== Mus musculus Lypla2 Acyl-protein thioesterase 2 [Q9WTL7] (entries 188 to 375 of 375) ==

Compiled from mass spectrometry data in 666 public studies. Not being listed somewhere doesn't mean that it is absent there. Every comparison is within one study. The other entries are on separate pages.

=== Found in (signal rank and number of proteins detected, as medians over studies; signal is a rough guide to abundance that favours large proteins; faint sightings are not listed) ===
- mast cells [#2100 of 6600 (1 study)]
- gastruloids [#1900 of 5000 (1 study)]
- hepatocytes [#1900 of 5300 (4 studies, 1700 to 2300)]
- triceps brachii muscle [#1200 of 2000 (1 study)]
- dorsal root ganglion [#2400 of 7900 (3 studies, 1900 to 3600)]
- ovary [#2200 of 6900 (2 studies, 2100 to 2400)]
- right atrium [#2000 of 5500 (1 study)]
- brown adipose tissue [#1900 of 4700 (7 studies, 1300 to 2400)]
- N9 microglia [#2200 of 6300 (1 study)]
- colon epithelial cells [#1900 of 4700 (5 studies, 1700 to 2400)]
- blastocyst [#1800 of 4400 (3 studies, 1700 to 1900)]
- blood plasma [#1300 of 2400 (1 study)]
- spinal cord stem cell cultures [#2400 of 7700 (1 study)]
- testis [#2100 of 5900 (7 studies, 1800 to 3500)]
- tibialis anterior muscle [#1300 of 2400 (2 studies, 1300 to 1400)]
- spleen B cells [#2100 of 5900 (2 studies, 1100 to 3200)]
- liver-recruited macrophages [#1900 of 4600 (1 study)]
- calvarial osteoblasts [#2000 of 4800 (1 study)]
- pericytes [#2000 of 5000 (1 study)]
- oocytes [#1700 of 3600 (4 studies, 360 to 1900)]
- neuroblastoma tumor [#2600 of 8200 (2 studies, 2500 to 2600)]
- forebrain [#1200 of 1800 (1 study)]
- cortical cultures [#1900 of 4200 (1 study)]
- medial prefrontal cortex [#1400 of 2400 (1 study)]
- lung tumor [#2000 of 5000 (2 studies, 1700 to 2400)]
- NCU10K cells [#1700 of 3600 (1 study)]
- astrocytes [#2400 of 6800 (2 studies, 2000 to 2800)]
- cerebrospinal fluid [#1300 of 1900 (1 study)]
- subcutaneous adipose tissue [#2300 of 6200 (2 studies, 2200 to 2400)]
- visceral adipose tissue [#2300 of 6400 (2 studies, 2100 to 2500)]
- MutuDC cells [#2400 of 6400 (1 study)]
- small intestine [#2500 of 6900 (1 study)]
- brain endothelial cells [#2100 of 4900 (4 studies, 1400 to 2700)]
- MIN6 cells [#2200 of 5600 (2 studies, 1600 to 2900)]
- embryonic fibroblasts [#2200 of 5500 (19 studies, middle half 1800 to 2800)]
- GT1-7 cells [#1800 of 3700 (1 study)]
- lens fiber cells [#1500 of 2300 (1 study)]
- C2C12 myotubes [#1900 of 3800 (3 studies, 1400 to 3200)]
- small cell lung cancer cells [#2300 of 5700 (1 study)]
- fibroblasts [#2400 of 6400 (2 studies, 2300 to 2600)]
- round spermatids [#2400 of 6100 (2 studies, 2400 to 2500)]
- dentate gyrus [#1900 of 3800 (2 studies, 1800 to 2100)]
- primary myoblasts [#2400 of 6000 (1 study)]
- motor cortex [#1400 of 2100 (1 study)]
- CLU177 cells [#2000 of 4100 (1 study)]
- pluripotent stem cells [#2700 of 7000 (1 study)]
- AML12 cells [#2100 of 4100 (3 studies, 1500 to 3300)]
- Hoxb8-FL cells [#1700 of 2600 (1 study)]
- tail tendon [#1600 of 2300 (1 study)]
- MEF cells [#2400 of 5100 (1 study)]
- lineage-negative bone marrow cells [#2100 of 4000 (1 study)]
- immortalized macrophages [#2400 of 4900 (1 study)]
- mixed forebrain culture [#2000 of 3300 (1 study)]
- bEnd.3 cells [#2500 of 5300 (2 studies, 2000 to 2900)]
- colon epithelium (Mus musculus with Citrobacter rodentium) [#2700 of 6300 (1 study)]
- bone marrow-derived dendritic cells (Mus musculus with Murine coronavirus) [#1800 of 2600 (1 study)]
- cortical cultures (Mus musculus with Human alphaherpesvirus 1) [#2200 of 4100 (1 study)]
- podocytes [#3000 of 7400 (1 study)]
- gastric epithelial cells [#2300 of 4400 (1 study)]
- embryonic stem cells [#2500 of 5000 (21 studies, middle half 2100 to 2800)]
- MPC3 cells [#1800 of 2500 (1 study)]
- lung fibroblasts [#3000 of 7100 (1 study)]
- cortical thymic epithelial cells [#2000 of 2900 (1 study)]
- small intestine epithelium [#2400 of 4200 (2 studies, 2200 to 2600)]
- LLC cells [#2700 of 5500 (1 study)]
- cardiac outflow tract [#2900 of 6200 (1 study)]
- paw skin [#3100 of 6900 (2 studies, 2800 to 3300)]
- skin fibroblasts [#2700 of 5400 (1 study)]
- adipose tissue [#3000 of 6500 (1 study)]
- NIH-3T3 cells [#2600 of 4900 (7 studies, 1700 to 3500)]
- kidney medullary cells [#2400 of 4200 (1 study)]
- alveolar type 2 cells [#2300 of 3700 (1 study)]
- B16 cells [#2800 of 5600 (1 study)]
- liver endothelial cells [#2400 of 4100 (1 study)]
- ML-1 cells [#3200 of 7000 (1 study)]
- spinal cord macrophages [#3500 of 8400 (1 study)]
- back skin [#2400 of 3600 (1 study)]
- cardiomyocytes [#3100 of 5800 (2 studies, 2500 to 3700)]
- hepatoma cells [#3800 of 8600 (1 study)]
- kidney tubules [#3300 of 6600 (1 study)]
- muscle stem cells [#3200 of 5900 (2 studies, 2100 to 4400)]
- spinal cord neural stem cells [#3200 of 5400 (1 study)]
- E0771 cells [#3400 of 6000 (1 study)]
- blood myeloid cells [#3500 of 6000 (1 study)]
- colon (Mus musculus with Citrobacter rodentium) [#3200 of 4700 (1 study)]
- mammary xenograft tumor (Homo sapiens with Mus musculus) [#5400 of 8100 (1 study)]

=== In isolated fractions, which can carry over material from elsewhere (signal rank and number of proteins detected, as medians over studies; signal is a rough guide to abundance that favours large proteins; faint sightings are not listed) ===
- T-cell blasts, exosomes [#230 of 3100 (1 study)]
- hippocampus, cytosol [#420 of 7800 (1 study)]
- cortical neuron neurites, neurites [#420 of 4500 (1 study)]
- bone marrow, cytoplasm [#560 of 7300 (1 study)]
- cerebral cortex, cytosol [#620 of 8200 (1 study)]
- RAW264.7 cells, exosomes [#210 of 790 (1 study)]
- MIN6 cells, culture medium [#290 of 1100 (1 study)]
- cerebral cortex, synaptosomes [#830 of 8100 (1 study)]
- T-cell blasts, T-cell immunological synaptosomes [#540 of 3300 (1 study)]
- brain endothelial cells, extracellular vesicles [#670 of 4900 (1 study)]
- hippocampus, synaptosomes [#960 of 8100 (1 study)]
- cortical neuron soma, soma [#830 of 5800 (1 study)]
- bone marrow neutrophils, neutrophil extracellular traps [#770 of 4600 (1 study)]
- bone marrow neutrophils, neutrophil extracellular traps (Mus musculus with SFTS virus) [#860 of 4200 (1 study)]
- bone marrow, membranes [#1300 of 8500 (1 study)]
- mesothelial cells, cytosol [#890 of 4200 (1 study)]
- brain, synaptic vesicles [#870 of 3100 (1 study)]
- brain, synaptoneurosomes [#1100 of 4300 (1 study)]
- gonadal white adipocytes, culture medium [#1400 of 6900 (1 study)]
- C2C12 cells, cytoplasm [#1500 of 6900 (1 study)]
- kidney, nuclear extract [#1600 of 7200 (1 study)]
- cerebral cortex, synaptoneurosomes [#1900 of 8600 (1 study)]
- embryonic stem cells, chromatin [#1800 of 7900 (1 study)]
- liver, nuclear extract [#1700 of 6500 (1 study)]
- lung, nuclear extract [#1900 of 7400 (1 study)]
- liver, cytoplasm [#1800 of 6600 (1 study)]
- striatum, synaptosomes [#2000 of 7800 (1 study)]
- brain microvessels, microvascular fragments [#2300 of 9100 (1 study)]

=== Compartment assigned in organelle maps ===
- cytoplasm [liver]

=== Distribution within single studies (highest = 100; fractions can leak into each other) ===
- brain 100, liver 80, kidney 47
- spleen 100, thymus 36, lung 28
- microglia 100, BV-2 cells 63, cultured microglia 39
- brain 100, liver 69, kidney 53
- dorsal spinal cord 100, sciatic nerve 96, dorsal root ganglion 45, paw skin 30
- fractions of neural stem cells: cytosol 100, whole 56, nucleus 14

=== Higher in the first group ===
- trametinib plus nintedanib (3 days) vs untreated [secreted proteins in concentrated culture supernatant of mouse 9091 pancreatic cancer cells]: 1.9-fold (n=3)
- trametinib plus nintedanib (7 days) vs untreated [secreted proteins in concentrated culture supernatant of mouse 9091 pancreatic cancer cells]: 1.6-fold (n=3)
- insulin glargine vs vehicle, in Atm knockout [cerebellum of adult mice]: 1.7-fold (n=3)
- Fbn1 G234D/G234D homozygous mutant vs wild type [secretome of cultured mouse dermal fibroblasts]: quantified only in Fbn1 G234D (n=3)
- medium from Atg7 knockout adipocytes vs medium from wild type adipocytes, both on high-fat diet [medium conditioned for 24 h by gonadal white adipose tissue adipocytes from high-fat-diet-fed mice]: 2.2-fold (n=4)
- day 4 neutrophils vs day 0 progenitors, control cells [neutrophils differentiated from mouse Hoxb8 cells for 4 days vs mouse Hoxb8 cell-derived progenitors, before differentiation]: 2.4-fold (n=3)
- unilateral ureteral obstruction vs sham operation [kidney of adult mice]: 4-fold (n=5)
- IgE, IL-4 and IL-33 vs untreated [cultured primary mouse mast cells]: 1.7-fold (n=4)
- 4F mini-oocytes (day 21) vs in vivo fully grown oocytes [oocyte-like cells (mini-oocytes) induced in culture from mouse embryonic stem cells vs fully grown oocytes collected from ovaries of mice]: 2.1-fold (n=3)
- postnatal day 15 vs day 10 [oocytes isolated from mouse ovaries]: 1.5-fold (n=6)
- Ddx41 KI/KI knock-in vs wild type [retina of mice]: 1.9-fold (n=3)
- 14-week-old vs 4-week-old females [sciatic nerve of C57BL/6J mice]: 2-fold (n=3)
- 4 weeks vs 1 week of age [spleen of C57BL/6J mice]: 1.8-fold (n=10)

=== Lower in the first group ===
- LPS + IL-4 stimulation vs naive [primary B cells from mouse lymph nodes, activated in culture]: 2.3-fold (n=3)
- activated vs naive [primary B cells from mouse lymph nodes]: 2.8-fold (n=3)
- LPS and IL-4 (24 h) vs naive [CD19+ B cells sorted from lymph nodes of adult C57BL/6 mice]: 2.4-fold (n=3)
- anti-CD40 + IL-4 (40 h) vs naive [B cells purified from lymph nodes of adult C57BL/6 mice]: 3-fold (n=3)
- anti-IgM (40 h) vs naive [B cells purified from lymph nodes of adult C57BL/6 mice]: 2-fold (n=3)
- anti-IgM + anti-CD40 (40 h) vs naive [B cells purified from lymph nodes of adult C57BL/6 mice]: 2.4-fold (n=3)
- anti-IgM + anti-CD40 + IL-4 (40 h) vs naive [B cells purified from lymph nodes of adult C57BL/6 mice]: 3-fold (n=3)
- anti-IgM + IL-4 (40 h) vs naive [B cells purified from lymph nodes of adult C57BL/6 mice]: 3.2-fold (n=3)
- CD3/CD28 activation for 24 h vs non-stimulated, empty vector [primary CD4+ T cells from mice transduced with an empty vector]: 1.5-fold (n=4)
- CD3/CD28 activation for 48 h vs non-stimulated, empty vector [primary CD4+ T cells from mice transduced with an empty vector]: 1.5-fold (n=4)
- CD3/CD28 stimulation for 48 h vs not stimulated, Foxk1 knockout [CD8+ T cells from wild-type mice]: 3.3-fold (n=4)
- wild-type C. rodentium-attached cells (6 dpi) vs uninfected [EpCAM+ colonic epithelial cells sorted from distal colon of C57BL/6 mice]: 2.7-fold (n=3)
- CRM12 C. rodentium-attached cells (6 dpi) vs uninfected [EpCAM+ colonic epithelial cells sorted from distal colon of C57BL/6 mice]: 2.4-fold (n=3)
- CYLD-deficient vs wild-type, day 3 of reprogramming [mouse embryonic fibroblasts and early iPSC colonies during reprogramming with Yamanaka factors]: 3.3-fold (n=3)
- CYLD-deficient vs wild-type, day 4 of reprogramming [mouse embryonic fibroblasts and early iPSC colonies during reprogramming with Yamanaka factors]: quantified only in WT day 4 (n=3)
- wild-type Citrobacter rodentium infection vs uninfected [intestinal epithelial cells isolated from the colon of mice]: 1.5-fold (n=2)
- Slc6a6 (TauT) knockout vs wild type [Lin-negative leukemia stem cells sorted from spleens of leukemic mice]: 1.6-fold (n=5)
- osmotic stress (sucrose 450 mosm/L, 24 h) vs control medium, both mock transfected [mouse embryonic fibroblast (MEF) cells]: 1.5-fold (n=5)
- 24 h activation with anti-CD3/CD28 vs resting, young mice [naive CD4+ T cells purified from spleens of mice]: 1.6-fold (n=3)
- 24 h 2D culture of primary hepatocytes vs whole liver [primary hepatocytes isolated from liver of adult male C57BL/6NTac mice and 2D-cultured vs liver of adult male C57BL/6NTac mice]: 2.2-fold (n=8)
- zygotene vs leptotene spermatocytes [sorted male germ cells from mouse testis]: 2-fold (n=3)
- activated (CD11a-positive) vs control (CD11a-negative) CD4+ T cells, in P2rx7 knockout mice [flow-sorted splenic CD4+ T cells from Plasmodium chabaudi-infected mice at day 6 of infection]: 2.5-fold (n=3)

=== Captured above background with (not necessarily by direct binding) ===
- astrocyte TurboID pull-down vs tdTomato control pull-down, both PBS-injected [streptavidin pull-downs of biotinylated proteins from cortex of adult mice with astrocyte-specific AAV expression]: 6.9-fold (n=3)
- astrocyte TurboID pull-down vs tdTomato control pull-down, both LPS-injected [streptavidin pull-downs of biotinylated proteins from cortex of adult mice with astrocyte-specific AAV expression]: 8.4-fold (n=3)
- astrocyte TurboID endfoot pull-down vs tdTomato control pull-down, both LPS-injected [streptavidin pull-downs of biotinylated proteins from isolated cortical blood vessels of adult mice with astrocyte-specific AAV expression]: quantified only in TurboID LPS (n=3)
- TH-Cre;Rosa26-TurboID biotinylated-protein pull-down vs wild-type without TurboID [streptavidin pull-downs from brainstem of adult mice]: 2.6-fold (n=3)
- light irradiation (50 mA) vs 0 mA [biotin-labeled proteins enriched from mouse cerebellum after in vivo photo-proximity labeling with GRID2 nanobody Nb381-DBF and labeling reagent 2]: 2.2-fold (n=2)
- PSD95 turboID vs no turboID [streptavidin pull-downs of biotinylated proteins from mouse cortical neurons]: 2.5-fold (n=2)
- Camk2a-TurboID neuron pull-down vs no-TurboID control pull-down [streptavidin pull-downs from cortex of adult mice]: 2.3-fold (n=3)
- MCM2-TurboID pull-down vs control [streptavidin pull-downs of biotinylated proteins from S-phase synchronized mouse NIH3T3 cells]: quantified only in MCM2 (n=2)
- POLE3-TurboID pull-down vs control [streptavidin pull-downs of biotinylated proteins from S-phase synchronized mouse NIH3T3 cells]: quantified only in POLE3 (n=2)
- POLE4-TurboID pull-down vs control [streptavidin pull-downs of biotinylated proteins from S-phase synchronized mouse NIH3T3 cells]: quantified only in POLE4 (n=2)
- neurofascin-155-TurboID proximity labelling vs no-TurboID control [streptavidin pull-downs from sternocleidomastoid muscle of biotin-injected mice]: quantified only in Nfasc-TurboID (n=2)

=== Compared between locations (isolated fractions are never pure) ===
- MoVes vs small EVs [extracellular vesicles from mouse 4T1 breast cancer cells]: 6-fold lower (n=3)
- brain capillary fraction vs whole brain lysate [Mus musculus]: 7.6-fold lower (n=4)
- isolated brain endothelial cells vs full brain tissue [Mus musculus]: 2.4-fold lower (n=4)
- dorsal spinal cord vs dorsal root ganglia [Mus musculus]: 2.2-fold higher (n=6)
- hippocampus vs cerebral cortex [Mus musculus]: 1.5-fold higher (n=16)
- kidney vs brain [Mus musculus]: 2.1-fold lower (n=2)
- kidney vs brain [Mus musculus]: 1.9-fold lower (n=2)
- left atrium vs left ventricle [heart tissue of mice]: 1.6-fold lower (n=3)
- liver vs brain [Mus musculus]: 1.5-fold lower (n=2)
- lung vs kidney [Mus musculus]: quantified only in lung (n=3)
- lung vs liver, ZT10 [Mus musculus nuclear extract]: 2.3-fold lower (n=3)
- nucleus vs whole cell input [mouse neural stem cells]: 3.9-fold lower (n=4)
- nucleus vs cytosol [mouse neural stem cells]: 7-fold lower (n=4)
- pDC vs cDC1 [Mus musculus]: 6.2-fold lower (n=4)
- preCFU-E vs preMegE, both wild type [Mus musculus]: 1.6-fold lower (n=3)
- epithelial cell-enriched fraction vs whole jejunum tissue [Mus musculus]: 1.8-fold lower (n=9)
- TIS vs parental cell lysate [Mus musculus T-cell blasts]: 4.7-fold higher (n=3)
- exosomes vs parental cell lysate [Mus musculus T-cell blasts]: 19-fold higher (n=3)
- TIS vs parental cell lysate [Mus musculus T-cell blasts]: 8.7-fold higher (n=3)
- exosomes vs parental cell lysate [Mus musculus T-cell blasts]: 2.3-fold higher (n=3)
- thymus vs spleen [Mus musculus]: 3.1-fold lower (n=3)